**clpP, ATP-dependent Clp endopeptidase proteolytic subunit ClpP in Vibrio parahaemolyticus**

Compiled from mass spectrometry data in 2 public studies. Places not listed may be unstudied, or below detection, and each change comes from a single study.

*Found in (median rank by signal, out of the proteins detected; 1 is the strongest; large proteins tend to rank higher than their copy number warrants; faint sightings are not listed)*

- cultured cells — rank 370 of 2200 (1 study)
- biofilm — rank 650 of 1600 (1 study)

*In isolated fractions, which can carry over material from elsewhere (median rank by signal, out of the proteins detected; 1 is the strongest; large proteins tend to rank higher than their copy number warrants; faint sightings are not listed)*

- cultured cells, culture medium — rank 190 of 1200 (1 study)